Title: LOC_Os03g03830 – EF hand family protein, expressed, Oryza sativa [Q10S92]

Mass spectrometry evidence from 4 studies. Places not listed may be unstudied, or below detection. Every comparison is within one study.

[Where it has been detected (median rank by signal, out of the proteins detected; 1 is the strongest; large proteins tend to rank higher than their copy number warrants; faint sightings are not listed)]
* shoot (Oryza sativa with Rhizoctonia solani): no. 1300 of 4300 (1 study)
* shoot: no. 1400 of 4300 (1 study)
* leaf (Oryza sativa with Magnaporthe oryzae): no. 1400 of 2300 (1 study)
* leaf: no. 1800 of 2900 (3 studies, 650 to 3000)

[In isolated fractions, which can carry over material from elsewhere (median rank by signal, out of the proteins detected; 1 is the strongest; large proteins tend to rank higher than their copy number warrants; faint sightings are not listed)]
* shoot, extracellular vesicles (Oryza sativa with Rhizoctonia solani): no. 540 of 3300 (1 study)
* shoot, extracellular vesicles: no. 700 of 3900 (1 study)